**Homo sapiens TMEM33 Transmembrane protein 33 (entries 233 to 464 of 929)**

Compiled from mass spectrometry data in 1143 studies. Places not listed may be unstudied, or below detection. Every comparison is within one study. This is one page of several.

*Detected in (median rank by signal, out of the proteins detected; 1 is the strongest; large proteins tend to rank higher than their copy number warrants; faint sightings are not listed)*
• LN-18 cells; no. 820 of 2300 (1 study)
• H1975 cells; no. 960 of 3000 (1 study)
• Huh-7 Lunet cells; no. 900 of 2700 (1 study)
• UMRC-2 cells; no. 860 of 2400 (1 study)
• patient-derived glioblastoma cells; no. 1100 of 4100 (1 study)
• ML-2 cells; no. 1300 of 5800 (1 study)
• KCNR cells; no. 1600 of 8700 (1 study)
• neuroepithelial stem cells; no. 1000 of 3200 (1 study)
• articular chondrocytes; no. 1500 of 7200 (1 study)
• Caco-2 cells (Homo sapiens with Severe acute respiratory syndrome coronavirus 2); no. 1300 of 5200 (3 studies, 1100 to 1900)
• GAMG cells; no. 1500 of 7000 (2 studies, 1300 to 1700)
• PL-21 cells; no. 1400 of 5700 (1 study)
• Caco-2 cells; no. 1300 of 4900 (6 studies, 670 to 3900)
• lung alveoli; no. 750 of 1700 (1 study)
• prostate; no. 1200 of 4700 (2 studies, 980 to 1500)
• NCI-H1975 cells; no. 1300 of 5500 (2 studies, 1200 to 1500)
• liver metastasis; no. 1500 of 7000 (1 study)
• parietal cortex; no. 1100 of 3700 (1 study)
• CD4+ CAR-T cells; no. 1300 of 5100 (1 study)
• KG-1a cells; no. 1400 of 6000 (1 study)
• liver spheroids; no. 1100 of 3700 (2 studies, 710 to 1500)
• MUTZ-3 cells; no. 1200 of 4200 (1 study)
• A549-ACE2 cells (Homo sapiens with Severe acute respiratory syndrome-related coronavirus); no. 1400 of 5700 (1 study)
• Capan-2 cells; no. 1100 of 3700 (2 studies, 960 to 1300)
• bone marrow stromal stem cells; no. 1100 of 3700 (1 study)
• OE19 cells; no. 1100 of 3200 (1 study)
• U937 cells; no. 1400 of 5800 (5 studies, 1100 to 2100)
• 22Rv1 cells; no. 1400 of 5200 (7 studies, 820 to 2000)
• HBLAK cells; no. 930 of 2400 (1 study)
• thyroid; no. 880 of 2200 (1 study)
• JeKo-1 cells; no. 1400 of 5500 (1 study)
• Hep3B2.1-7 cells; no. 1500 of 6600 (1 study)
• U1 cells (Homo sapiens with Human immunodeficiency virus 1); no. 1500 of 6400 (1 study)
• WaGa cells (Homo sapiens with Merkel cell polyomavirus); no. 1200 of 4200 (1 study)
• PNT1A cells; no. 1400 of 5300 (1 study)
• olfactory neuroepithelial cells; no. 1000 of 2900 (1 study)
• aortic endothelial cells; no. 1500 of 6100 (2 studies, 1100 to 1800)
• THP-1 macrophages; no. 1300 of 4800 (7 studies, 610 to 1500)
• HPB-ALL cells; no. 1100 of 3200 (1 study)
• SK-HEP-1 cells; no. 1200 of 3600 (1 study)
• anterior lens capsule; no. 1400 of 5500 (1 study)
• epithelial cells; no. 1000 of 2900 (1 study)
• KM12L4a cells; no. 1400 of 5600 (1 study)
• DKFZ-BT40 cells; no. 1400 of 5600 (1 study)
• UPMD2 cells; no. 1100 of 3200 (1 study)
• CCRF-CEM cells; no. 1200 of 3600 (1 study)
• MelJuSo cells; no. 1400 of 5000 (2 studies, 950 to 1800)
• keratinocytes; no. 1200 of 4100 (6 studies, 470 to 2800)
• temporal lobe; no. 1200 of 3800 (1 study)
• myotubes; no. 980 of 2500 (3 studies, 520 to 1200)
• K562 cells; no. 1500 of 6100 (21 studies, middle half 760 to 2500)
• monocytes; no. 1100 of 2900 (2 studies, 600 to 1500)
• intermediate monocytes; no. 1300 of 4100 (1 study)
• peripheral blood AML blasts; no. 1500 of 5500 (1 study)
• Huh7 cells (Homo sapiens with Dengue virus); no. 840 of 1800 (1 study)
• SNU-387 cells; no. 1600 of 6300 (2 studies, 1300 to 1800)
• embryonic stem cells; no. 1700 of 7100 (6 studies, 660 to 3200)
• entorhinal cortex; no. 1400 of 4800 (1 study)
• VM-Cub-1 cells; no. 970 of 2400 (1 study)
• pancreas; no. 1300 of 4500 (5 studies, 800 to 1400)
• HepaRG cells; no. 960 of 2300 (2 studies, 850 to 1100)
• medulloblastoma; no. 1800 of 7700 (2 studies, 1100 to 2400)
• iPSC-derived podocytes; no. 1200 of 3400 (1 study)
• brainstem; no. 1300 of 4000 (1 study)
• stem cell-derived islets; no. 1400 of 4700 (1 study)
• iPSC-derived cardiomyocytes; no. 1600 of 6300 (4 studies, 1200 to 2000)
• pancreatic ductal adenocarcinoma cells; no. 770 of 1400 (1 study)
• PC-3 and PC-3M cells; no. 1000 of 2600 (1 study)
• monocyte-derived mature dendritic cells (Homo sapiens with Human alphaherpesvirus 1); no. 1300 of 3900 (1 study)
• Huh7 cells (Homo sapiens with SARS coronavirus); no. 1600 of 6500 (1 study)
• iPSC-derived microglia; no. 1600 of 6500 (3 studies, 940 to 4300)
• ERα-CALUX cells; no. 1400 of 4700 (1 study)
• cardiac microtissue; no. 1200 of 3300 (1 study)
• BT-474 cells; no. 1600 of 6100 (3 studies, 910 to 4000)
• SET-2 cells; no. 1600 of 5900 (1 study)
• RT-112 cells; no. 1000 of 2600 (1 study)
• BEAS-2B cells; no. 1500 of 5200 (2 studies, 1400 to 1600)
• skin fibroblasts; no. 1400 of 4500 (6 studies, 630 to 4800)
• blood neutrophils; no. 1300 of 4000 (7 studies, 940 to 1900)
• epidermis; no. 970 of 2300 (3 studies, 660 to 1500)
• Mast97 cells; no. 1900 of 8700 (1 study)
• primary hepatocytes; no. 1400 of 4900 (3 studies, 1200 to 1900)
• LS174T cells; no. 1600 of 6000 (1 study)
• HepAD38 cells; no. 1400 of 4400 (1 study)
• astrocytes (Homo sapiens with Human immunodeficiency virus 1 with Severe acute respiratory syndrome coronavirus 2); no. 1500 of 5600 (1 study)
• imBMEP-A cells; no. 1200 of 3500 (1 study)
• ovarian tumor; no. 1800 of 7300 (3 studies, 640 to 2600)
• MDA-MB-231 cells; no. 1400 of 4500 (33 studies, middle half 1000 to 1700)
• breast cell lines; no. 1000 of 2300 (1 study)
• peripheral blood leukemia cells; no. 1600 of 5600 (3 studies, 1400 to 2000)
• foreskin fibroblasts; no. 1100 of 3000 (3 studies, 1000 to 2400)
• SUM159PT cells; no. 1600 of 5600 (5 studies, 490 to 4900)
• A549 cells; no. 1700 of 6500 (23 studies, middle half 1200 to 3000)
• LOUCY cells; no. 1300 of 3600 (1 study)
• hippocampal graft (Homo sapiens with Mus musculus); no. 1800 of 7600 (1 study)
• 2102Ep cells; no. 1200 of 3200 (1 study)
• SQ20B cells; no. 1200 of 3200 (1 study)
• SCC61 cells; no. 1200 of 3300 (1 study)
• SNU-C5 cells (Homo sapiens with Escherichia coli); no. 2000 of 9100 (1 study)
• U2OS cells; no. 1400 of 4700 (19 studies, middle half 980 to 2100)
• triple-negative breast cancer cells; no. 1000 of 2300 (1 study)
• astrocytes (Homo sapiens with Severe acute respiratory syndrome coronavirus 2); no. 1600 of 5600 (1 study)
• AML blasts; no. 1600 of 5800 (2 studies, 1500 to 1800)
• differentiated neural progenitor cells; no. 1600 of 5900 (1 study)
• lung; no. 1600 of 5300 (6 studies, 1300 to 3000)
• PL45 cells; no. 1100 of 2500 (1 study)
• valve interstitial cells; no. 1900 of 7600 (1 study)
• THP-1 cells; no. 1500 of 5100 (15 studies, middle half 890 to 1800)
• liver; no. 1500 of 4700 (19 studies, middle half 1100 to 1900)
• thoracic aorta; no. 1800 of 6800 (1 study)
• 143B cells; no. 1400 of 4500 (1 study)
• trophectoderm stem cells; no. 1200 of 3000 (1 study)
• MDA-MB-468 cells; no. 1600 of 5600 (5 studies, 1500 to 2400)
• BT-20 cells; no. 1700 of 6000 (2 studies, 390 to 3000)
• OCI-AML3 cells; no. 1400 of 4300 (3 studies, 1200 to 1700)
• sonicate fluid; no. 1100 of 2700 (1 study)
• C1R cells; no. 1000 of 2200 (1 study)
• diffuse intrinsic pontine glioma cells; no. 1100 of 2600 (1 study)
• OCI-AML2 cells; no. 1600 of 5200 (2 studies, 1100 to 2100)
• stratum corneum; no. 1300 of 3500 (1 study)
• LS1034 cells; no. 1900 of 7900 (1 study)
• lymphoma cell lines; no. 2100 of 9100 (1 study)
• MOLT-16 cells; no. 1300 of 3400 (1 study)
• A549-ACE2 cells; no. 1700 of 5700 (3 studies, 1300 to 3300)
• NCI-H1650 cells; no. 1300 of 3300 (1 study)
• ovarian carcinoma; no. 1500 of 4400 (1 study)
• Huh7 cells (Homo sapiens with Poliovirus); no. 930 of 1800 (1 study)
• Huh7 cells (Homo sapiens with Zika virus); no. 940 of 1800 (1 study)
• ME-1 cells; no. 1700 of 5800 (1 study)
• substantia nigra; no. 1600 of 5000 (2 studies, 890 to 2300)
• HEL92.1.7 cells; no. 1700 of 5800 (1 study)
• THP-1 cells (Homo sapiens with Mycobacterium marinum); no. 1200 of 3100 (1 study)
• glioblastoma primary cells; no. 1300 of 3200 (1 study)
• NB4 cells; no. 1600 of 4900 (2 studies, 1000 to 2100)
• pancreatic stellate cells; no. 1400 of 4200 (1 study)
• placental villi; no. 1300 of 3200 (1 study)
• JSQ-3 cells; no. 1300 of 3300 (1 study)
• Caki-1 cells; no. 1200 of 2800 (2 studies, 1000 to 1300)
• iris; no. 1200 of 2800 (1 study)
• NT2-D1 cells; no. 1600 of 4800 (1 study)
• Merkel cell carcinoma xenograft tumor (Homo sapiens with Mus musculus); no. 2300 of 11000 (1 study)
• SKM-1 cells; no. 1700 of 6000 (1 study)
• activated CD4+ T cells; no. 1300 of 3400 (1 study)
• PEER cells; no. 1300 of 3400 (1 study)
• neurons; no. 1700 of 5800 (1 study)
• skeletal muscle myotubes; no. 1300 of 3400 (2 studies, 1300 to 1400)
• ECRF24 cells; no. 1300 of 3300 (1 study)
• kidney; no. 1500 of 4200 (4 studies, 1400 to 2000)
• hTERT-BJ-5ta fibroblasts; no. 1100 of 2300 (1 study)
• RKO cells; no. 1600 of 4700 (8 studies, middle half 1200 to 2600)
• hepatocyte spheroids; no. 1300 of 3200 (3 studies, 1100 to 2100)
• kidney cortex; no. 1500 of 4600 (2 studies, 1500 to 1600)
• placental villi (Homo sapiens with Zika virus); no. 1300 of 3200 (1 study)
• A1847 cells; no. 1500 of 4400 (1 study)
• UT-7 cells; no. 1700 of 5900 (1 study)
• hepatocytes; no. 1400 of 3500 (7 studies, 500 to 1800)
• osteosarcoma cells; no. 1900 of 7100 (1 study)
• A549-ACE2 cells (Homo sapiens with Severe acute respiratory syndrome coronavirus 2); no. 1700 of 5700 (3 studies, 1500 to 3400)
• OCI-AML5 cells; no. 1800 of 5900 (1 study)
• SU.86.86 cells; no. 2000 of 7900 (1 study)
• bone marrow mesenchymal stromal cells; no. 1600 of 4800 (2 studies, 920 to 2300)
• U251 cells; no. 1700 of 5400 (3 studies, 1200 to 4000)
• bronchoalveolar lavage fluid; no. 1600 of 4600 (1 study)
• HMEC-1 cells; no. 1300 of 3300 (1 study)
• MDA-MB-231-LM2 cells; no. 1700 of 5600 (1 study)
• UM-UC-3 cells; no. 1500 of 4100 (2 studies, 1200 to 1800)
• pancreatic ductal adenocarcinoma xenograft (Homo sapiens with Mus musculus); no. 1200 of 2800 (1 study)
• cervical squamous cell carcinoma cells; no. 1900 of 6300 (1 study)
• GP2d cells; no. 1800 of 6200 (1 study)
• seminal vesicle; no. 1000 of 1800 (1 study)
• Huh7 cells (Homo sapiens with MERS coronavirus); no. 1900 of 6900 (1 study)
• cancer-associated fibroblasts; no. 1900 of 6700 (2 studies, 1000 to 2800)
• HCCLM3 cells; no. 1800 of 5800 (1 study)
• A549 cells (Homo sapiens with Influenza B virus); no. 1700 of 5300 (1 study)
• P12-ICHIKAWA cells; no. 1400 of 3300 (1 study)
• SNU-C5 cells; no. 2100 of 8000 (1 study)
• HepG2 cells; no. 1900 of 6200 (19 studies, middle half 1300 to 2200)
• bladder cancer cell lines; no. 1600 of 4900 (1 study)
• HPDE cells; no. 1200 of 2500 (1 study)
• double-positive cells; no. 1800 of 5800 (1 study)
• synovial fibroblasts; no. 1300 of 3200 (2 studies, 250 to 2400)
• iPS cells; no. 1400 of 3400 (5 studies, 860 to 1700)
• KBM-7 cells; no. 2100 of 7500 (1 study)
• SKOV3-IP1 cells; no. 1900 of 6300 (1 study)
• breast tumor; no. 1600 of 4400 (4 studies, 780 to 1900)
• KURAMOCHI cells; no. 1700 of 5100 (1 study)
• skin mast cells; no. 1300 of 2900 (1 study)
• intestine; no. 1200 of 2600 (1 study)
• bone marrow mesenchymal stem cells; no. 1800 of 5500 (2 studies, 1200 to 2400)
• BxPC-3 cells; no. 1400 of 3300 (3 studies, 1200 to 1400)
• MAST109 cells; no. 2300 of 8700 (1 study)
• iPSC-derived cortical neurons; no. 1800 of 5500 (2 studies, 1100 to 2500)
• pheochromocytoma cells; no. 1500 of 3600 (1 study)
• anus; no. 1200 of 2600 (1 study)
• mature monocyte-derived dendritic cells; no. 1500 of 3800 (1 study)
• dermal fibroblasts; no. 1700 of 5000 (9 studies, middle half 700 to 2200)
• iPSC-derived macrophages; no. 1600 of 4500 (4 studies, 310 to 2500)
• A673 cells; no. 1900 of 5900 (2 studies, 1700 to 2100)
• thyroid gland; no. 1600 of 4100 (2 studies, 1500 to 1600)
• oral squamous cell carcinoma; no. 1700 of 4600 (1 study)
• H1944 cells; no. 1300 of 2700 (1 study)
• chorionic villi; no. 960 of 1500 (1 study)
• C-28/I2 cells; no. 1500 of 3800 (1 study)
• neutrophils; no. 1400 of 3200 (3 studies, 1100 to 1700)
• HCT116 cells; no. 1900 of 5600 (30 studies, middle half 1200 to 2400)
• giant cell tumor of bone cells; no. 2100 of 7000 (1 study)
• N/TERT keratinocytes; no. 1700 of 4700 (1 study)
• MCF-7 cells; no. 2000 of 6400 (21 studies, middle half 1300 to 2600)
• leukemic stem/progenitor cells; no. 2200 of 7800 (1 study)
• tonsil; no. 1200 of 2200 (1 study)
• tumor-associated macrophages; no. 1700 of 4700 (2 studies, 790 to 2600)
• NB1 cells; no. 2300 of 8300 (2 studies, 1100 to 3500)
• Ramos cells; no. 1700 of 4500 (5 studies, 630 to 2800)
• mature scar; no. 950 of 1400 (1 study)
• H292 cells; no. 1000 of 1700 (1 study)
• cholangiocytes; no. 2200 of 7500 (1 study)
• ileum; no. 1500 of 3500 (1 study)
• Burkitt lymphoma tumor; no. 1800 of 4900 (1 study)
• cytotrophoblast progenitor cells; no. 1400 of 2900 (1 study)
• SUP-T1 cells; no. 1300 of 2700 (2 studies)
• PeTa cells; no. 1500 of 3700 (1 study)
• HSB-2 cells; no. 1500 of 3300 (1 study)
• urothelial tumoroids; no. 1600 of 3800 (1 study)
• dermal microvascular endothelial cells; no. 2100 of 6700 (2 studies, 720 to 3500)
• Ewing sarcoma xenograft tumors (Homo sapiens with Mus musculus); no. 1900 of 5600 (1 study)
• H226 cells; no. 1400 of 3100 (1 study)
• monocyte-derived dendritic cells; no. 1200 of 2100 (1 study)
• SD-1 cells; no. 1900 of 5700 (1 study)
• transplanted colon organoids; no. 1800 of 4700 (1 study)
• kidney organoids; no. 1600 of 3800 (2 studies)
• iPSC-derived cardiac cells; no. 2100 of 6800 (1 study)
• aortic smooth muscle cells; no. 1900 of 5300 (1 study)